Drosophila melanogaster Mpped, Calcineurin-like phosphoesterase domain-containing protein

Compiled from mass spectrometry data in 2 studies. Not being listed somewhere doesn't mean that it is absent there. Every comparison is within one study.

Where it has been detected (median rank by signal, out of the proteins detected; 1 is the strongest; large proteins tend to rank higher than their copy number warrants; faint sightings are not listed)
  larva — rank 1400 of 5000 (1 study)
  prepupa — rank 2000 of 6900 (1 study)

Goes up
  POLγ exonuclease-deficient mtDNA mutator vs tamas wild-type control — whole third instar Drosophila melanogaster larvae — 2.7-fold (n=4)